Zinc finger matrin-type protein 5 (Zmat5) in Mus musculus

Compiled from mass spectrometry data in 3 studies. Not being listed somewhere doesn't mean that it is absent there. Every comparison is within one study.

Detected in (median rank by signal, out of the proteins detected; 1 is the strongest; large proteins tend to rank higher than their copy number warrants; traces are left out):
* somites; no. 4600 of 7800 (1 study)
* hepatoma cells; no. 5000 of 8600 (1 study)
* posterior presomitic mesoderm; no. 4800 of 7800 (1 study)
* anterior presomitic mesoderm; no. 5200 of 7800 (1 study)

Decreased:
* membrane fraction of bone marrow cells from INR leukemic mice co-cultured with bone marrow endothelial cells; Compound 27 Elovl1 inhibitor (7 days) vs vehicle: quantified only in 7 d vehicle (n=3)